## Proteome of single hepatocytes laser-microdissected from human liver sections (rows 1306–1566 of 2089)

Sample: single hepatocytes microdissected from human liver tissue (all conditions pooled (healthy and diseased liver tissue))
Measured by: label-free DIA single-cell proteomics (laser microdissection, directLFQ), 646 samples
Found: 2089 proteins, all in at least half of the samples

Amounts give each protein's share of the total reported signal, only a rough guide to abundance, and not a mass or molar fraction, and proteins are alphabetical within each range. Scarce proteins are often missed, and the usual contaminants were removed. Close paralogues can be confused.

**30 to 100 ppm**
AARS2 (Alanine--tRNA ligase, mitochondrial)
ABCA6 (ATP-binding cassette sub-family A member 6)
ABCB10 (ATP-binding cassette sub-family B member 10, mitochondrial)
ABCB7 (Iron-sulfur clusters transporter ABCB7, mitochondrial)
ABCE1 (ATP-binding cassette sub-family E member 1)
ACAD8 (Isobutyryl-CoA dehydrogenase, mitochondrial)
ACADL (Long-chain specific acyl-CoA dehydrogenase, mitochondrial)
ACIN1 (Apoptotic chromatin condensation inducer in the nucleus)
ACOX3 (Peroxisomal acyl-coenzyme A oxidase 3)
ACSF3 (Malonate--CoA ligase ACSF3, mitochondrial)
ACSL3 (Fatty acid CoA ligase Acsl3)
ADAR (Double-stranded RNA-specific adenosine deaminase)
ADSL (Adenylosuccinate lyase)
ADSS1 (Adenylosuccinate synthetase isozyme 1)
AFDN (Afadin)
AGK (Acylglycerol kinase, mitochondrial)
AGPAT2 (1-acyl-sn-glycerol-3-phosphate acyltransferase beta)
AGPS (Alkyldihydroxyacetonephosphate synthase, peroxisomal)
AKAP1 (A-kinase anchor protein 1, mitochondrial)
ALCAM (CD166 antigen)
ALDH18A1 (Delta-1-pyrroline-5-carboxylate synthase)
ALDH1A3 (Retinaldehyde dehydrogenase 3)
ALDOC (Fructose-bisphosphate aldolase C)
ALG2 (Alpha-1,3/1,6-mannosyltransferase ALG2)
ALG5 (Dolichyl-phosphate beta-glucosyltransferase)
ANXA1 (Annexin A1)
APOA4 (Apolipoprotein A-IV)
ARPC1B (Actin-related protein 2/3 complex subunit 1B)
ARPC5L (Actin-related protein 2/3 complex subunit 5-like protein)
ASAH1 (Acid ceramidase)
ASGR2 (Asialoglycoprotein receptor 2)
ASMTL (Probable bifunctional dTTP/UTP pyrophosphatase/methyltransferase protein)
ATAD1 (Outer mitochondrial transmembrane helix translocase)
ATAD3A (ATPase family AAA domain-containing protein 3A)
ATP6V0D1 (V-type proton ATPase subunit d 1)
ATP6V1E1 (V-type proton ATPase subunit E 1)
BAIAP2 (BAR/IMD domain-containing adapter protein 2)
BCKDK (Branched-chain alpha-ketoacid dehydrogenase kinase)
BCS1L (Mitochondrial chaperone BCS1)
BPNT1 (3'(2'),5'-bisphosphate nucleotidase 1)
BSG (Basigin)
C2orf72 (Uncharacterized protein C2orf72)
C5 (Complement C5)
C9 (Complement component C9)
CAPRIN1 (Caprin-1)
CAST (Calpastatin)
CDC37 (Hsp90 co-chaperone Cdc37)
CDC5L (Cell division cycle 5-like protein)
CHMP2A (Charged multivesicular body protein 2a)
CHMP4B (Charged multivesicular body protein 4b)
CLINT1 (Clathrin interactor 1)
CLTA (Clathrin light chain A)
COBLL1 (Cordon-bleu protein-like 1)
COPS2 (COP9 signalosome complex subunit 2)
COPS4 (COP9 signalosome complex subunit 4)
COQ5 (2-methoxy-6-polyprenyl-1,4-benzoquinol methylase, mitochondrial)
CPSF6 (Cleavage and polyadenylation specificity factor subunit 6)
CPSF7 (Cleavage and polyadenylation specificity factor subunit 7)
CSNK2A1 (Casein kinase II subunit alpha)
CTBP1 (C-terminal-binding protein 1)
CUL3 (Cullin-3)
CYFIP1 (Cytoplasmic FMR1-interacting protein 1)
CYP2J2 (Cytochrome P450 2J2)
CZIB (CXXC motif containing zinc binding protein)
D2HGDH (D-2-hydroxyglutarate dehydrogenase, mitochondrial)
DCAF11 (DDB1- and CUL4-associated factor 11)
DCN (Decorin)
DCTN1 (Dynactin subunit 1)
DDX42 (ATP-dependent RNA helicase DDX42)
DDX6 (Probable ATP-dependent RNA helicase DDX6)
DENR (Density-regulated protein)
DNAJA1 (DnaJ homolog subfamily A member 1)
DNAJB1 (DnaJ homolog subfamily B member 1)
DNM1L (Dynamin-1-like protein)
DPP7 (Dipeptidyl peptidase 2)
DPYD (Dihydropyrimidine dehydrogenase [NADP(+)])
DYNLRB1 (Dynein light chain roadblock-type 1)
DYSF (Dysferlin)
EARS2 (Nondiscriminating glutamyl-tRNA synthetase EARS2, mitochondrial)
EEA1 (Early endosome antigen 1)
EGFR (Epidermal growth factor receptor)
EIF3G (Eukaryotic translation initiation factor 3 subunit G)
ELMOD2 (ELMO domain-containing protein 2)
ENPEP (Glutamyl aminopeptidase)
ETHE1 (Persulfide dioxygenase ETHE1, mitochondrial)
F11R (Junctional adhesion molecule A)
F9 (Coagulation factor IX)
FAF2 (FAS-associated factor 2)
FARSA (Phenylalanine--tRNA ligase alpha subunit)
FLII (Protein flightless-1 homolog)
FLOT1 (Flotillin-1)
FLOT2 (Flotillin-2)
FXR1 (RNA-binding protein FXR1)
GAA (Lysosomal alpha-glucosidase)
GARS1 (Glycine--tRNA ligase)
GBA3 (Cytosolic beta-glucosidase)
GBP1 (Guanylate-binding protein 1)
GGCT (Gamma-glutamylcyclotransferase)
GGT1 (Glutathione hydrolase 1 proenzyme)
GGT5 (Glutathione hydrolase 5 proenzyme)
GHITM (Growth hormone-inducible transmembrane protein)
GLO1 (Lactoylglutathione lyase)
GLS2 (Glutaminase liver isoform, mitochondrial)
GNE (Bifunctional UDP-N-acetylglucosamine 2-epimerase/N-acetylmannosamine kinase)
GORASP2 (Golgi reassembly-stacking protein 2)
GTF2I (General transcription factor II-I)
GUSB (Beta-glucuronidase)
H1-10 (Histone H1.10)
HDHD5 (Haloacid dehalogenase-like hydrolase domain-containing 5)
HEXB (Beta-hexosaminidase subunit beta)
HNRNPH1 (Heterogeneous nuclear ribonucleoprotein H)
HRG (Histidine-rich glycoprotein)
HSD17B11 (Estradiol 17-beta-dehydrogenase 11)
HSPA4 (Heat shock 70 kDa protein 4)
HSPH1 (Heat shock protein 105 kDa)
HTRA2 (Serine protease HTRA2, mitochondrial)
HUWE1 (E3 ubiquitin-protein ligase HUWE1)
IDE (Insulin-degrading enzyme)
IGKV3-20 (Immunoglobulin kappa variable 3-20)
IMPDH2 (Inosine-5'-monophosphate dehydrogenase 2)
IPO5 (Importin-5)
ITIH4 (Inter-alpha-trypsin inhibitor heavy chain H4)
ITPR2 (Inositol 1,4,5-trisphosphate-gated calcium channel ITPR2)
KARS1 (Lysine--tRNA ligase)
KIF13B (Kinesin-like protein KIF13B)
KYNU (Kynureninase)
LAMB2 (Laminin subunit beta-2)
LAMTOR1 (Ragulator complex protein LAMTOR1)
LARS1 (Leucine--tRNA ligase, cytoplasmic)
LDAH (Lipid droplet-associated hydrolase)
LMNB2 (Lamin-B2)
LMO7 (LIM domain only protein 7)
LNPK (Endoplasmic reticulum junction formation protein lunapark)
LONP2 (Lon protease homolog 2, peroxisomal)
LPP (Lipoma-preferred partner)
LSR (Lipolysis-stimulated lipoprotein receptor)
MACROD1 (ADP-ribose glycohydrolase MACROD1)
MAIP1 (m-AAA protease-interacting protein 1, mitochondrial)
MARS1 (Methionine--tRNA ligase, cytoplasmic)
MAVS (Mitochondrial antiviral-signaling protein)
MOV10 (Helicase MOV-10)
MSRB2 (Methionine-R-sulfoxide reductase B2, mitochondrial)
MYLK (Myosin light chain kinase, smooth muscle)
NAGS (N-acetylglutamate synthase, mitochondrial)
NANS (N-acetylneuraminate-9-phosphate synthase)
NASP (Nuclear autoantigenic sperm protein)
NAXD (ATP-dependent (S)-NAD(P)H-hydrate dehydratase)
NDUFA8 (NADH dehydrogenase [ubiquinone] 1 alpha subcomplex subunit 8)
NLN (Neurolysin, mitochondrial)
NOLC1 (Nucleolar and coiled-body phosphoprotein 1)
NOMO1 (BOS complex subunit NOMO1)
NSUN6 (tRNA (cytosine(72)-C(5))-methyltransferase NSUN6)
NUDT8 (Mitochondrial coenzyme A diphosphatase NUDT8)
NUMA1 (Nuclear mitotic apparatus protein 1)
NUP210 (Nuclear pore membrane glycoprotein 210)
NUP93 (Nuclear pore complex protein Nup93)
OCIAD2 (OCIA domain-containing protein 2)
OXSR1 (Serine/threonine-protein kinase OSR1)
PACSIN3 (Protein kinase C and casein kinase substrate in neurons protein 3)
PALMD (Palmdelphin)
PBXIP1 (Pre-B-cell leukemia transcription factor-interacting protein 1)
PDCD4 (Programmed cell death protein 4)
PDCD5 (Programmed cell death protein 5)
PDE12 (2',5'-phosphodiesterase 12)
PFKFB1 (6-phosphofructo-2-kinase/fructose-2,6-bisphosphatase 1)
PGM2 (Phosphopentomutase)
PHKA2 (Phosphorylase b kinase regulatory subunit alpha, liver isoform)
PIGR (Polymeric immunoglobulin receptor)
PIK3AP1 (Phosphoinositide 3-kinase adapter protein 1)
PITPNB (Phosphatidylinositol transfer protein beta isoform)
PITRM1 (Presequence protease, mitochondrial)
PKP2 (Plakophilin-2)
PLPBP (Pyridoxal phosphate homeostasis protein)
PMM2 (Phosphomannomutase 2)
PNN (Pinin)
PPP1CB (Serine/threonine-protein phosphatase PP1-beta catalytic subunit)
PREP (Prolyl endopeptidase)
PRKAR1A (cAMP-dependent protein kinase type I-alpha regulatory subunit)
PRKAR2A (cAMP-dependent protein kinase type II-alpha regulatory subunit)
PRPF40A (Pre-mRNA-processing factor 40 homolog A)
PSMB3 (Proteasome subunit beta type-3)
PSMD12 (26S proteasome non-ATPase regulatory subunit 12)
PSMD9 (26S proteasome non-ATPase regulatory subunit 9)
PTGES2 (Prostaglandin E synthase 2)
PTGES3 (Prostaglandin E synthase 3)
PTPN11 (Tyrosine-protein phosphatase non-receptor type 11)
PYM1 (Partner of Y14 and mago)
QKI (KH domain-containing RNA-binding protein QKI)
RAB1A (Ras-related protein Rab-1A)
RAB5A (Ras-related protein Rab-5A)
RAB8A (Ras-related protein Rab-8A)
RABL6 (Rab-like protein 6)
RANBP1 (Ran-specific GTPase-activating protein)
RANBP2 (E3 SUMO-protein ligase RanBP2)
RAP2B (Ras-related protein Rap-2b)
RER1 (Protein RER1)
RHOT2 (Mitochondrial Rho GTPase 2)
RMDN1 (Regulator of microtubule dynamics protein 1)
RMND1 (Required for meiotic nuclear division protein 1 homolog)
RPA1 (Replication protein A 70 kDa DNA-binding subunit)
RPL5 (Large ribosomal subunit protein uL18)
RPS17 (Small ribosomal subunit protein eS17)
RRAS2 (Ras-related protein R-Ras2)
SAMM50 (Sorting and assembly machinery component 50 homolog)
SARS2 (Serine--tRNA ligase, mitochondrial)
SCRIB (Protein scribble homolog)
SCRN2 (Secernin-2)
SDC1 (Syndecan-1)
SDSL (Serine dehydratase-like)
SEC11C (Signal peptidase complex catalytic subunit SEC11C)
SEC13 (Protein SEC13 homolog)
SEC23IP (SEC23-interacting protein)
SEC24B (Protein transport protein Sec24B)
SEC63 (Translocation protein SEC63 homolog)
SEPSECS (O-phosphoseryl-tRNA(Sec) selenium transferase)
SEPTIN11 (Septin-11)
SERPINA3 (Alpha-1-antichymotrypsin)
SERPINB1 (Leukocyte elastase inhibitor)
SERPINB6 (Serpin B6)
SERPIND1 (Heparin cofactor 2)
SF3A1 (Splicing factor 3A subunit 1)
SF3A3 (Splicing factor 3A subunit 3)
SGPL1 (Sphingosine-1-phosphate lyase 1)
SHPK (Sedoheptulokinase)
SHTN1 (Shootin-1)
SLC39A14 (Metal cation symporter ZIP14)
SLC67A1 (Solute carrier family 67 member A1)
SLCO1B3 (Solute carrier organic anion transporter family member 1B3)
SLK (STE20-like serine/threonine-protein kinase)
SMC1A (Structural maintenance of chromosomes protein 1A)
SNX2 (Sorting nexin-2)
SPAG9 (C-Jun-amino-terminal kinase-interacting protein 4)
SPCS3 (Signal peptidase complex subunit 3)
SRP54 (Signal recognition particle subunit SRP54)
SRP72 (Signal recognition particle subunit SRP72)
SRRM2 (Serine/arginine repetitive matrix protein 2)
SRRT (Serrate RNA effector molecule homolog)
SRSF5 (Serine/arginine-rich splicing factor 5)
STAU1 (Double-stranded RNA-binding protein Staufen homolog 1)
STBD1 (Starch-binding domain-containing protein 1)
STUB1 (E3 ubiquitin-protein ligase CHIP)
SULT1B1 (Sulfotransferase 1B1)
SUOX (Sulfite oxidase, mitochondrial)
TCEA1 (Transcription elongation factor A protein 1)
TIMM50 (Mitochondrial import inner membrane translocase subunit TIM50)
TJP1 (Tight junction protein 1)
TMEM126A (Transmembrane protein 126A)
TMEM43 (Transmembrane protein 43)
TTLL12 (Tubulin--tyrosine ligase-like protein 12)
TXNL1 (Thioredoxin-like protein 1)
UAP1 (UDP-N-acetylhexosamine pyrophosphorylase)
UBE2K (Ubiquitin-conjugating enzyme E2 K)
UBR4 (E3 ubiquitin-protein ligase UBR4)
UBTF (Nucleolar transcription factor 1)
UCHL5 (Ubiquitin carboxyl-terminal hydrolase isozyme L5)
USP9X (Ubiquitin carboxyl-terminal hydrolase 9X)
VAMP7 (Vesicle-associated membrane protein 7)
VPS29 (Vacuolar protein sorting-associated protein 29)
VPS35 (Vacuolar protein sorting-associated protein 35)
VPS36 (Vacuolar protein-sorting-associated protein 36)
ZC3HAV1 (Zinc finger CCCH-type antiviral protein 1)